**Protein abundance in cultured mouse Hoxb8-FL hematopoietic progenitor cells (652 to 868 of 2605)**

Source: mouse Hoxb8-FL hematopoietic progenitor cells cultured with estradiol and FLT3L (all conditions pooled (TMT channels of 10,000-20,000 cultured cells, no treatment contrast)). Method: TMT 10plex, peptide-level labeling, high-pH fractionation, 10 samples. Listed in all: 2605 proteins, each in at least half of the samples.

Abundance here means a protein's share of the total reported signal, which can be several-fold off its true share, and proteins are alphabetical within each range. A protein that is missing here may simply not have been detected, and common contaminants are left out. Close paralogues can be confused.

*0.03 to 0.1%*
Acad9; Acadm; Actl6a; Adsl; Akap8; Aldh18a1; Aldh9a1; Api5; Arcn1; Arhgap18; Arhgef2; Atp1b3; Atp2a3; Atp5if1; Atp5pf; Atp6v1e1; Atxn2l; Bcap29; Bphl; Bzw1; Cat; Celf2; Clec12a; Cndp2; Cnpy2; Col1a1; Col3a1; Colgalt1; Comp; Cox7a2.
Cpne3; Cpsf6; Ddx1; Ddx18; Ddx6; Dek; Dhfr; Dnajc7; Dock8; Dync1li1; Dynll1; Ebna1bp2; Efhd2; Eif4e; Emb; Erh; Fam107b; Farsa; Fbln1; Fcer1g; Fdps; Fkbp2; Flii; Fxr1; G3bp2; Gaa; Gatd3; Gfm1; Gmfg; Grb2.
H1-3; H3-5; Hadhb; Hdac1; Hk2; Hmgn5; Hnrnpll; Hnrnpul1; Hprt1; Hspa14; Huwe1; Idh3g; Ikzf1; Isyna1; Ivd; Ktn1; Larp1; Lasp1; Lrrc59; Lsm7; Luc7l2; Luc7l3; Lum; M6pr; Mapre1; Mesd; Mfap1b; Mlkl; Mri1; Mt1.
Mtch2; Mtco2; Mtdh; Mtrex; Myl12b; Myo1g; Nat10; Ncf1; Ndufs8; Nme1; Nop2; Npc2; Nudt5; Nup98; Nxf1; Osbpl8; Otub1; Pak2; Pcyt1a; Pdcd6ip; Pebp1; Pfas; Pfkl; Phpt1; Pitrm1; Plod2; Ppig; Ppm1g; Prdx4; Psma2.
Psma5; Psmb3; Psmb6; Rab18; Rab1b; Rangap1; Rbbp7; Rbm17; Rpl10l; Rpl18; Rps14; Rps15; Rps21; Rps23; Rps24; Rps28; Rsl1d1; S100a6; Sacm1l; Sart1; Sec61a1; Sec62; Sf3a3; Sh3bgrl3; Shmt1; Slpi; Smarce1; Snrpb2; Snu13; Snx5.
Sod2; Son; Spcs2; Spn; Srp54; Srsf4; Stat5a; Stk26; Stoml2; Suclg1; Suclg2; Sumo1; Swap70; Tbcb; Tmed2; Tpt1; Tuba4a; U2af1; U2af2; Uap1l1; Ubap2l; Ube2i; Ube2m; Ubfd1; Uchl5; Uhrf1; Uqcrb; Vapa; Vbp1; Vdac3.
Xrn2; Yars1; Ywhab.

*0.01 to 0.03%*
Apmap; Calu; Cd48; Cdv3; Cenpv; Chmp4b; Clint1; Coro1b; Cul1; Dnajb11.
Fkbp5; Gsr; Hadh; Hcls1; Hmga1; Hnrnpdl; Ndufs3; Pola1; Prkar1a; Prpf6.
Psmd14; Rpl27a; Rpl36a; Rps27a; Sap18; Sgta; Snrpn; Sun2; Supt5h; Thbs4.
Tmem43; Vamp8; Vat1; Wdr12.